== Molybdopterin synthase catalytic subunit (moaE), Escherichia coli [P30749] ==

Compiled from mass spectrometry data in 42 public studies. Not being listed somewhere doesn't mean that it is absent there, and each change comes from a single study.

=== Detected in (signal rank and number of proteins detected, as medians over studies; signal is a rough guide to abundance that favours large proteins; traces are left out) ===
cultured cells (Escherichia coli with Escherichia phage hildybeyeler)	#1000 of 2400 (1 study)
cultured cells	#970 of 1900 (37 studies, middle half 720 to 1200)
cultured cells (Escherichia coli with Eggerthella lenta)	#910 of 1300 (1 study)
biofilm	#1300 of 2400 (1 study)
cultured cells (Escherichia coli with Escherichia virus T7)	#1700 of 2700 (1 study)

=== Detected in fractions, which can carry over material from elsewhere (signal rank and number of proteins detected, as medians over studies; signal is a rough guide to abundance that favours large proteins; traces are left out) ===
cultured cells, insoluble fraction	#300 of 2200 (1 study)
cultured cells, soluble fraction	#450 of 2100 (1 study)

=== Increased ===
editing-deficient IleRS vs wild-type IleRS, both with clpB deletion and valine added, in Escherichia coli K-12 cells: 1.6-fold (n=4)
editing-deficient IleRS vs wild-type IleRS, both with clpB deletion and norvaline added, in Escherichia coli K-12 cells: 1.9-fold (n=4)
valine added vs no addition, editing-deficient IleRS with clpB deletion, in Escherichia coli K-12 cells: 1.5-fold (n=4)
norvaline added vs no addition, editing-deficient IleRS with clpB deletion, in Escherichia coli K-12 cells: 2-fold (n=4)
norvaline added vs no addition, editing-deficient IleRS, in Escherichia coli K-12 cells: 1.6-fold (n=4)
fur ryhB double deletion vs wild type, aerobic growth, in uropathogenic Escherichia coli CFT073 cells grown in MOPS glucose minimal medium: 2.1-fold (n=3)
fur deletion vs wild type, aerobic growth, in Escherichia coli K-12 MG1655 cells grown in MOPS glucose minimal medium: 3.5-fold (n=3)
fur ryhB double deletion vs wild type, aerobic growth, in Escherichia coli K-12 MG1655 cells grown in MOPS glucose minimal medium: 2.7-fold (n=3)
lon E240K suppressor vs rnpA49 parent, both at 40 C, in Escherichia coli K-12 MG1655 cultures: 1.3-fold (n=2)
tusA deletion vs wild type, in Escherichia coli BW25113 cells grown anaerobically in LB with nitrate: 1.7-fold (n=3)
evolved K4Me2 vs K4e parental strain, during mevalonate production, in engineered formatotrophic Escherichia coli K4 strains carrying the mevalonate pathway plasmid: 5.7-fold (n=4)
argR deletion vs wild type, both in glucose plus L-arginine, in Escherichia coli BW25113 cells grown in M9 minimal medium: 1.9-fold (n=3)
argR deletion vs wild type, both in glucose plus casamino acids, in Escherichia coli BW25113 cells grown in M9 minimal medium: 1.5-fold (n=3)
Resc4 expression vs natural metC expression, in soluble fraction of E. coli delta metC cells grown in minimal medium to stationary phase: 4.3-fold (n=3)

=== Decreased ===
90 min outgrowth vs stationary phase (0 min), in Escherichia coli K-12 cells growing in LB: 5.3-fold (n=2)
sdsR deletion vs wild type, in Escherichia coli K-12 MG1655 cells grown in Gutnick minimal medium and nitrogen-starved for 24 h: 1.3-fold (n=3)
hfq deletion vs wild type, in Escherichia coli K-12 MG1655 cells grown in Gutnick minimal medium and nitrogen-starved for 24 h: 1.9-fold (n=3)
mnmA deletion vs wild type, in Escherichia coli BW25113 cells grown anaerobically in LB with nitrate: 1.8-fold (n=3)
glucose plus casamino acids vs glucose only, wild type, in Escherichia coli BW25113 cells grown in M9 minimal medium: 2.1-fold (n=3)
glucose plus casamino acids vs glucose only, argR deletion, in Escherichia coli BW25113 cells grown in M9 minimal medium: 2-fold (n=3)
glucose plus casamino acids vs glucose only, strain LY177, in Escherichia coli cells grown in M9 minimal medium: 2-fold (n=3)